**Protein abundance in human SeAx cutaneous T-cell lymphoma cells (rows 1–495 of 3469)**

SeAx is an established cell line from Sézary syndrome, a leukemic cutaneous T-cell lymphoma, grown here with IL-2 and IL-4. Cells were treated for 24 h with DMSO or with 1, 2.5 or 10 µM IQDMA, a multi-kinase inhibitor reported to act on PAK2 and dampen STAT5 signalling. Whole-cell lysates were labelled with isobaric tags and combined, so this ranking reflects the mixture of all treatment conditions rather than untreated cells alone.

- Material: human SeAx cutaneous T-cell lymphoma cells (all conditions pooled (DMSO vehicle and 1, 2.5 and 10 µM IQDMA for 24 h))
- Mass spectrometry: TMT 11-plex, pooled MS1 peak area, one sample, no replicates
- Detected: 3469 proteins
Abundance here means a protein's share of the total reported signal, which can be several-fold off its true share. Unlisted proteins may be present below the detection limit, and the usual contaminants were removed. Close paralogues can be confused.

| gene | accession | share (%) |
| --- | --- | --- |
| GAPDH | P04406 | 10 |
| PKM | P14618 | 3.2 |
| VIM | P08670 | 2.9 |
| LDHB | P07195 | 2.2 |
| NPM1 | P06748 | 1.9 |
| ENO1 | P06733 | 1.7 |
| H4C1 | P62805 | 1.4 |
| HSPA8 | P11142 | 1.2 |
| FLNA | P21333 | 1.1 |
| AHNAK | Q09666 | 1 |
| EEF2 | P13639 | 0.99 |
| NCL | P19338 | 0.97 |
| PPIA | P62937 | 0.96 |
| HSPD1 | P10809 | 0.95 |
| FABP5 | Q01469 | 0.89 |
| FASN | P49327 | 0.81 |
| TPI1 | P60174 | 0.77 |
| EEF1A1 | P68104 | 0.75 |
| HSP90AB1 | P08238 | 0.68 |
| TUBB | P07437 | 0.64 |
| HNRNPA2B1 | P22626 | 0.6 |
| TXN | P10599 | 0.57 |
| HNRNPU | Q00839 | 0.56 |
| CFL1 | P23528 | 0.56 |
| TAGLN2 | P37802 | 0.55 |
| HSPA5 | P11021 | 0.54 |
| HSP90AA1 | P07900 | 0.53 |
| ANXA2 | P07355 | 0.49 |
| HNRNPK | P61978 | 0.49 |
| PFN1 | P07737 | 0.48 |
| ALDOA | P04075 | 0.48 |
| CCT8 | P50990 | 0.46 |
| YWHAZ | P63104 | 0.46 |
| HNRNPA1 | P09651 | 0.45 |
| HSPA9 | P38646 | 0.43 |
| ANXA6 | P08133 | 0.43 |
| PGK1 | P00558 | 0.41 |
| CALR | P27797 | 0.4 |
| CCT2 | P78371 | 0.4 |
| LDHA | P00338 | 0.4 |
| HNRNPC | P07910 | 0.4 |
| MYH9 | P35579 | 0.4 |
| HSP90B1 | P14625 | 0.39 |
| STIP1 | P31948 | 0.39 |
| EEF1G | P26641 | 0.38 |
| H1-5 | P16401 | 0.36 |
| CCT5 | P48643 | 0.35 |
| ATP5F1B | P06576 | 0.33 |
| HSPA1A | P0DMV8 | 0.33 |
| HSPA1B | P0DMV9 | 0.33 |
| PDIA6 | Q15084 | 0.32 |
| PDIA3 | P30101 | 0.32 |
| LCP1 | P13796 | 0.31 |
| SUB1 | P53999 | 0.3 |
| PRDX6 | P30041 | 0.3 |
| PRDX1 | Q06830 | 0.29 |
| MDH2 | P40926 | 0.28 |
| PARP1 | P09874 | 0.28 |
| ANXA5 | P08758 | 0.28 |
| LGALS1 | P09382 | 0.28 |
| DHX9 | Q08211 | 0.28 |
| TKT | P29401 | 0.28 |
| XRCC5 | P13010 | 0.28 |
| LMNA | P02545 | 0.28 |
| HSPE1 | P61604 | 0.27 |
| P4HB | P07237 | 0.27 |
| FKBP4 | Q02790 | 0.26 |
| S100A11 | P31949 | 0.26 |
| CCT7 | Q99832 | 0.26 |
| VCP | P55072 | 0.25 |
| EZR | P15311 | 0.25 |
| PRDX5 | P30044 | 0.25 |
| ACTN4 | O43707 | 0.24 |
| RNF213 | Q63HN8 | 0.24 |
| ATP5F1A | P25705 | 0.23 |
| XRCC6 | P12956 | 0.22 |
| H2AZ2 | Q71UI9 | 0.22 |
| H2AZ1 | P0C0S5 | 0.22 |
| YWHAQ | P27348 | 0.22 |
| RPS3A | P61247 | 0.22 |
| SFPQ | P23246 | 0.22 |
| RPS2 | P15880 | 0.22 |
| CCT3 | P49368 | 0.22 |
| TCP1 | P17987 | 0.21 |
| LRPPRC | P42704 | 0.21 |
| CLTC | Q00610 | 0.2 |
| CCT4 | P50991 | 0.2 |
| RPL4 | P36578 | 0.2 |
| RPLP0 | P05388 | 0.2 |
| HNRNPM | P52272 | 0.2 |
| CCT6A | P40227 | 0.19 |
| RPL3 | P39023 | 0.19 |
| CALM3 | P0DP25 | 0.19 |
| CALM2 | P0DP24 | 0.19 |
| CALM1 | P0DP23 | 0.19 |
| KPNB1 | Q14974 | 0.19 |
| NAP1L1 | P55209 | 0.19 |
| PTBP1 | P26599 | 0.19 |
| RPL6 | Q02878 | 0.19 |
| CANX | P27824 | 0.18 |
| PSME1 | Q06323 | 0.18 |
| RPS27A | P62979 | 0.18 |
| EEF1B2 | P24534 | 0.18 |
| PHB1 | P35232 | 0.18 |
| ACTB | P60709 | 0.18 |
| ST13 | P50502 | 0.17 |
| PARK7 | Q99497 | 0.17 |
| AARS1 | P49588 | 0.17 |
| PGAM1 | P18669 | 0.17 |
| RAN | P62826 | 0.17 |
| RPS3 | P23396 | 0.17 |
| PRKDC | P78527 | 0.16 |
| LMNB1 | P20700 | 0.16 |
| ACLY | P53396 | 0.16 |
| HLA-A | P04439 | 0.16 |
| HLA-DRA | P01903 | 0.16 |
| CLIC1 | O00299 | 0.15 |
| GANAB | Q14697 | 0.15 |
| UBA1 | P22314 | 0.15 |
| RPS4X | P62701 | 0.15 |
| SHMT2 | P34897 | 0.15 |
| MSN | P26038 | 0.15 |
| RPL7 | P18124 | 0.15 |
| RPLP2 | P05387 | 0.14 |
| ILF3 | Q12906 | 0.14 |
| PSME2 | Q9UL46 | 0.14 |
| HSPH1 | Q92598 | 0.14 |
| RPS13 | P62277 | 0.14 |
| B2M | P61769 | 0.14 |
| PLEC | Q15149 | 0.14 |
| TLN1 | Q9Y490 | 0.14 |
| PPA1 | Q15181 | 0.14 |
| RPS7 | P62081 | 0.13 |
| SRSF1 | Q07955 | 0.13 |
| RPSA | P08865 | 0.13 |
| TARS1 | P26639 | 0.13 |
| STMN1 | P16949 | 0.13 |
| RACK1 | P63244 | 0.13 |
| PA2G4 | Q9UQ80 | 0.13 |
| DDX5 | P17844 | 0.13 |
| PPIB | P23284 | 0.13 |
| EEF1D | P29692 | 0.12 |
| PCNA | P12004 | 0.12 |
| NONO | Q15233 | 0.12 |
| IMPDH2 | P12268 | 0.12 |
| IMMT | Q16891 | 0.12 |
| HNRNPL | P14866 | 0.12 |
| PRDX3 | P30048 | 0.12 |
| RPL8 | P62917 | 0.12 |
| NME1 | P15531 | 0.12 |
| MATR3 | P43243 | 0.12 |
| MDH1 | P40925 | 0.12 |
| S100A6 | P06703 | 0.12 |
| SSB | P05455 | 0.12 |
| HSPA4 | P34932 | 0.12 |
| SET | Q01105 | 0.12 |
| PHB2 | Q99623 | 0.12 |
| WARS1 | P23381 | 0.11 |
| HADHA | P40939 | 0.11 |
| LAP3 | P28838 | 0.11 |
| RPS8 | P62241 | 0.11 |
| VDAC1 | P21796 | 0.11 |
| MIF | P14174 | 0.11 |
| ANP32E | Q9BTT0 | 0.11 |
| PAICS | P22234 | 0.11 |
| SLC25A3 | Q00325 | 0.1 |
| CACYBP | Q9HB71 | 0.1 |
| GLO1 | Q04760 | 0.1 |
| WDR1 | O75083 | 0.1 |
| RPS19 | P39019 | 0.098 |
| UQCRB | P14927 | 0.098 |
| RPL5 | P46777 | 0.097 |
| CAP1 | Q01518 | 0.094 |
| TRIM28 | Q13263 | 0.093 |
| RPS18 | P62269 | 0.093 |
| RPL23A | P62750 | 0.093 |
| SYNCRIP | O60506 | 0.092 |
| ATIC | P31939 | 0.091 |
| RPL7A | P62424 | 0.09 |
| RPS6 | P62753 | 0.089 |
| FDPS | P14324 | 0.089 |
| TPT1 | P13693 | 0.089 |
| ANXA1 | P04083 | 0.089 |
| GARS1 | P41250 | 0.089 |
| EPRS1 | P07814 | 0.088 |
| PABPC1 | P11940 | 0.088 |
| MTHFD1 | P11586 | 0.087 |
| TPM3 | P06753 | 0.087 |
| RPS12 | P25398 | 0.087 |
| PDIA4 | P13667 | 0.087 |
| RPL17 | P18621 | 0.086 |
| NME2 | P22392 | 0.086 |
| EIF4A1 | P60842 | 0.086 |
| GDI2 | P50395 | 0.084 |
| GPI | P06744 | 0.083 |
| RPL10A | P62906 | 0.083 |
| HLA-B | P01889 | 0.083 |
| YARS1 | P54577 | 0.083 |
| HNRNPR | O43390 | 0.082 |
| UBE2N | P61088 | 0.081 |
| MYL6 | P60660 | 0.081 |
| VARS1 | P26640 | 0.08 |
| EIF5A | P63241 | 0.08 |
| AHCY | P23526 | 0.08 |
| FLNB | O75369 | 0.079 |
| HNRNPD | Q14103 | 0.079 |
| HSPB1 | P04792 | 0.077 |
| DDB1 | Q16531 | 0.077 |
| RPS25 | P62851 | 0.076 |
| PSMD2 | Q13200 | 0.076 |
| BASP1 | P80723 | 0.076 |
| TMSB4X | P62328 | 0.076 |
| ASNS | P08243 | 0.076 |
| HNRNPH1 | P31943 | 0.075 |
| CBX3 | Q13185 | 0.075 |
| ARHGDIA | P52565 | 0.075 |
| USP5 | P45974 | 0.074 |
| PRPF8 | Q6P2Q9 | 0.074 |
| ILF2 | Q12905 | 0.073 |
| RECQL | P46063 | 0.073 |
| SRSF3 | P84103 | 0.072 |
| EIF4G1 | Q04637 | 0.072 |
| TOP2A | P11388 | 0.072 |
| FH | P07954 | 0.072 |
| NPEPPS | P55786 | 0.072 |
| HDGF | P51858 | 0.072 |
| RPS11 | P62280 | 0.071 |
| GART | P22102 | 0.071 |
| RPS28 | P62857 | 0.071 |
| EIF3A | Q14152 | 0.071 |
| RANBP1 | P43487 | 0.07 |
| RPL12 | P30050 | 0.07 |
| YWHAE | P62258 | 0.07 |
| SNRNP200 | O75643 | 0.069 |
| TBCA | O75347 | 0.069 |
| C1QBP | Q07021 | 0.069 |
| IQGAP1 | P46940 | 0.068 |
| NIBAN1 | Q9BZQ8 | 0.068 |
| RPL13 | P26373 | 0.068 |
| HNRNPAB | Q99729 | 0.068 |
| MACROH2A1 | O75367 | 0.067 |
| SERBP1 | Q8NC51 | 0.067 |
| RPL23 | P62829 | 0.067 |
| PGD | P52209 | 0.066 |
| DDX17 | Q92841 | 0.066 |
| RPL21 | P46778 | 0.066 |
| ADAR | P55265 | 0.066 |
| RPS9 | P46781 | 0.065 |
| H1-2 | P16403 | 0.065 |
| GCN1 | Q92616 | 0.065 |
| MKI67 | P46013 | 0.065 |
| NSUN2 | Q08J23 | 0.064 |
| PCBP1 | Q15365 | 0.064 |
| RPS14 | P62263 | 0.064 |
| PRKCSH | P14314 | 0.064 |
| RPS16 | P62249 | 0.064 |
| RPL9 | P32969 | 0.063 |
| TUFM | P49411 | 0.063 |
| ANP32B | Q92688 | 0.063 |
| RPN1 | P04843 | 0.063 |
| PPP2R1A | P30153 | 0.062 |
| TPM4 | P67936 | 0.062 |
| SLC3A2 | P08195 | 0.062 |
| NASP | P49321 | 0.062 |
| KHSRP | Q92945 | 0.062 |
| DYNC1H1 | Q14204 | 0.061 |
| CDC42 | P60953 | 0.061 |
| TPR | P12270 | 0.061 |
| NUDC | Q9Y266 | 0.06 |
| CAD | P27708 | 0.059 |
| IPO5 | O00410 | 0.058 |
| SF3B2 | Q13435 | 0.058 |
| EFTUD2 | Q15029 | 0.058 |
| RPL11 | P62913 | 0.057 |
| RRM2 | P31350 | 0.057 |
| CAND1 | Q86VP6 | 0.057 |
| KARS1 | Q15046 | 0.057 |
| NOLC1 | Q14978 | 0.056 |
| MCM4 | P33991 | 0.056 |
| UGP2 | Q16851 | 0.056 |
| TXNDC5 | Q8NBS9 | 0.056 |
| SOD1 | P00441 | 0.055 |
| HMGB1 | P09429 | 0.055 |
| HMGCS1 | Q01581 | 0.055 |
| VDAC2 | P45880 | 0.055 |
| STAT1 | P42224 | 0.054 |
| CS | O75390 | 0.054 |
| RPL13A | P40429 | 0.054 |
| ECH1 | Q13011 | 0.054 |
| PSMA5 | P28066 | 0.053 |
| PSMC3 | P17980 | 0.053 |
| SRP14 | P37108 | 0.053 |
| PSMD1 | Q99460 | 0.053 |
| PDCD6IP | Q8WUM4 | 0.053 |
| DDX3X | O00571 | 0.053 |
| KHDRBS1 | Q07666 | 0.053 |
| GMPS | P49915 | 0.052 |
| XPO1 | O14980 | 0.052 |
| DBI | P07108 | 0.052 |
| KPNA2 | P52292 | 0.051 |
| RPL15 | P61313 | 0.051 |
| ACTBL2 | Q562R1 | 0.051 |
| FEN1 | P39748 | 0.051 |
| PPM1G | O15355 | 0.051 |
| NACA | E9PAV3 | 0.051 |
| DLD | P09622 | 0.05 |
| EIF3B | P55884 | 0.05 |
| ARF1 | P84077 | 0.05 |
| S100A4 | P26447 | 0.05 |
| MYL12A | P19105 | 0.05 |
| RPL27 | P61353 | 0.05 |
| APRT | P07741 | 0.05 |
| IARS1 | P41252 | 0.05 |
| PSMD11 | O00231 | 0.05 |
| TFRC | P02786 | 0.05 |
| PSAT1 | Q9Y617 | 0.049 |
| RPL31 | P62899 | 0.049 |
| HNRNPF | P52597 | 0.049 |
| DARS1 | P14868 | 0.049 |
| PCBP2 | Q15366 | 0.049 |
| SUPT16H | Q9Y5B9 | 0.049 |
| PUF60 | Q9UHX1 | 0.048 |
| MCM3 | P25205 | 0.048 |
| BANF1 | O75531 | 0.048 |
| UBE2L3 | P68036 | 0.048 |
| BCAP31 | P51572 | 0.048 |
| SF3B3 | Q15393 | 0.048 |
| TALDO1 | P37837 | 0.047 |
| RPL35A | P18077 | 0.047 |
| PSMD13 | Q9UNM6 | 0.047 |
| ACTG1 | P63261 | 0.047 |
| RPS10 | P46783 | 0.047 |
| MCM6 | Q14566 | 0.046 |
| PSMC4 | P43686 | 0.046 |
| MCM2 | P49736 | 0.046 |
| ENO2 | P09104 | 0.046 |
| YWHAG | P61981 | 0.046 |
| UCHL1 | P09936 | 0.045 |
| PRMT1 | Q99873 | 0.045 |
| TIPRL | O75663 | 0.045 |
| VBP1 | P61758 | 0.045 |
| HADHB | P55084 | 0.045 |
| HLA-DPA1 | P20036 | 0.045 |
| ACADVL | P49748 | 0.045 |
| LARS1 | Q9P2J5 | 0.044 |
| SSRP1 | Q08945 | 0.044 |
| CAT | P04040 | 0.044 |
| RPL10 | P27635 | 0.044 |
| ACTR3 | P61158 | 0.044 |
| PRPF19 | Q9UMS4 | 0.044 |
| GLRX3 | O76003 | 0.044 |
| TRAP1 | Q12931 | 0.043 |
| RPL18A | Q02543 | 0.043 |
| STRAP | Q9Y3F4 | 0.043 |
| EIF4B | P23588 | 0.043 |
| HNRNPUL2 | Q1KMD3 | 0.043 |
| CSE1L | P55060 | 0.043 |
| SQSTM1 | Q13501 | 0.042 |
| YWHAB | P31946 | 0.042 |
| FBL | P22087 | 0.042 |
| CAPRIN1 | Q14444 | 0.042 |
| PSMA7 | O14818 | 0.042 |
| CYRIB | Q9NUQ9 | 0.042 |
| ANP32A | P39687 | 0.042 |
| H1-4 | P10412 | 0.041 |
| ARHGDIB | P52566 | 0.041 |
| AK2 | P54819 | 0.041 |
| EIF3I | Q13347 | 0.041 |
| SF3A1 | Q15459 | 0.041 |
| EIF4H | Q15056 | 0.041 |
| RBMX | P38159 | 0.041 |
| ERP29 | P30040 | 0.04 |
| RUVBL1 | Q9Y265 | 0.04 |
| RPL26 | P61254 | 0.04 |
| HMGB2 | P26583 | 0.04 |
| ATP2A2 | P16615 | 0.04 |
| PSMC1 | P62191 | 0.04 |
| RUVBL2 | Q9Y230 | 0.04 |
| PFKP | Q01813 | 0.04 |
| NOP56 | O00567 | 0.04 |
| RPS24 | P62847 | 0.04 |
| HINT1 | P49773 | 0.039 |
| DNM1L | O00429 | 0.039 |
| ACO2 | Q99798 | 0.039 |
| MAT2A | P31153 | 0.039 |
| RPS20 | P60866 | 0.039 |
| HSD17B4 | P51659 | 0.039 |
| CDC37 | Q16543 | 0.039 |
| RPL30 | P62888 | 0.039 |
| FUBP1 | Q96AE4 | 0.039 |
| RNH1 | P13489 | 0.039 |
| MCM5 | P33992 | 0.038 |
| RPL28 | P46779 | 0.038 |
| NAA15 | Q9BXJ9 | 0.038 |
| SNRPD2 | P62316 | 0.038 |
| HNRNPA0 | Q13151 | 0.038 |
| PTMA | P06454 | 0.038 |
| NUMA1 | Q14980 | 0.038 |
| RPS21 | P63220 | 0.038 |
| AHSA1 | O95433 | 0.037 |
| EIF3CL | B5ME19 | 0.037 |
| EIF3C | Q99613 | 0.037 |
| ELMO1 | Q92556 | 0.037 |
| GFPT1 | Q06210 | 0.037 |
| VDAC3 | Q9Y277 | 0.037 |
| ACTR2 | P61160 | 0.037 |
| PSMC2 | P35998 | 0.037 |
| EPB41L2 | O43491 | 0.037 |
| RPL27A | P46776 | 0.036 |
| SF3B1 | O75533 | 0.036 |
| RPS15A | P62244 | 0.036 |
| TOP1 | P11387 | 0.036 |
| UBE2V1 | Q13404 | 0.036 |
| CD70 | P32970 | 0.036 |
| FMNL1 | O95466 | 0.036 |
| ERAP1 | Q9NZ08 | 0.036 |
| RPLP1 | P05386 | 0.036 |
| RARS1 | P54136 | 0.036 |
| PEBP1 | P30086 | 0.035 |
| DHX15 | O43143 | 0.035 |
| SPTAN1 | Q13813 | 0.035 |
| CAPZB | P47756 | 0.035 |
| FLOT2 | Q14254 | 0.035 |
| GGH | Q92820 | 0.035 |
| PABPC4 | Q13310 | 0.035 |
| BTF3 | P20290 | 0.035 |
| PSMD3 | O43242 | 0.035 |
| HNRNPH3 | P31942 | 0.035 |
| RALY | Q9UKM9 | 0.034 |
| NAMPT | P43490 | 0.034 |
| IRF4 | Q15306 | 0.034 |
| CD74 | P04233 | 0.034 |
| RPL18 | Q07020 | 0.034 |
| MCM7 | P33993 | 0.034 |
| RPS15 | P62841 | 0.034 |
| RPL14 | P50914 | 0.034 |
| DPP3 | Q9NY33 | 0.033 |
| PFDN2 | Q9UHV9 | 0.033 |
| RPL38 | P63173 | 0.033 |
| TRA2B | P62995 | 0.033 |
| RPS5 | P46782 | 0.033 |
| RTN4 | Q9NQC3 | 0.033 |
| QARS1 | P47897 | 0.033 |
| RPL34 | P49207 | 0.033 |
| RANGAP1 | P46060 | 0.033 |
| SUPT6H | Q7KZ85 | 0.033 |
| IARS2 | Q9NSE4 | 0.033 |
| MAGOHB | Q96A72 | 0.033 |
| MAGOH | P61326 | 0.033 |
| EIF3L | Q9Y262 | 0.033 |
| LGALS3 | P17931 | 0.033 |
| EWSR1 | Q01844 | 0.033 |
| LMAN2 | Q12907 | 0.032 |
| RPL24 | P83731 | 0.032 |
| DDX1 | Q92499 | 0.032 |
| HYOU1 | Q9Y4L1 | 0.032 |
| RPL19 | P84098 | 0.032 |
| SND1 | Q7KZF4 | 0.032 |
| RPL36 | Q9Y3U8 | 0.032 |
| REEP5 | Q00765 | 0.032 |
| HNRNPDL | O14979 | 0.032 |
| CYCS | P99999 | 0.031 |
| ELAVL1 | Q15717 | 0.031 |
| SMARCC2 | Q8TAQ2 | 0.031 |
| COX5B | P10606 | 0.031 |
| BLVRA | P53004 | 0.031 |
| UCHL5 | Q9Y5K5 | 0.031 |
| ABCE1 | P61221 | 0.031 |
| CSDE1 | O75534 | 0.031 |
| HADH | Q16836 | 0.031 |
| DDX21 | Q9NR30 | 0.031 |
| RAB7A | P51149 | 0.03 |
| H2AC18 | Q6FI13 | 0.03 |
| SRRT | Q9BXP5 | 0.03 |
| ECHS1 | P30084 | 0.03 |
| EIF4A3 | P38919 | 0.03 |
| CMPK1 | P30085 | 0.03 |
| CYB5R3 | P00387 | 0.03 |
| SMC3 | Q9UQE7 | 0.03 |
| HNRNPA3 | P51991 | 0.03 |
| EIF3F | O00303 | 0.03 |
| MAPRE1 | Q15691 | 0.03 |
| NOP58 | Q9Y2X3 | 0.03 |
| UQCRC2 | P22695 | 0.03 |
| EIF3E | P60228 | 0.03 |
| SRSF2 | Q01130 | 0.03 |
| HARS1 | P12081 | 0.03 |
| CDV3 | Q9UKY7 | 0.03 |
| CTSD | P07339 | 0.03 |
| PSMC5 | P62195 | 0.029 |
| RPS17 | P08708 | 0.029 |
| DPYSL2 | Q16555 | 0.029 |
| PSMA6 | P60900 | 0.029 |
| PSMA3 | P25788 | 0.029 |
| ARL6IP5 | O75915 | 0.029 |

Glycolytic enzymes dominate the top of the list, led by GAPDH and including pyruvate kinase, both lactate dehydrogenase chains, enolase, triosephosphate isomerase, aldolase and phosphoglycerate kinase, alongside chaperones, chaperonin subunits and hnRNPs typical of a fast-growing lymphoid line. Fatty acid synthase and FABP5 also rank highly. Because drug-treated and control cells are pooled, levels of proteins strongly affected by IQDMA may differ from those in untreated SeAx cells.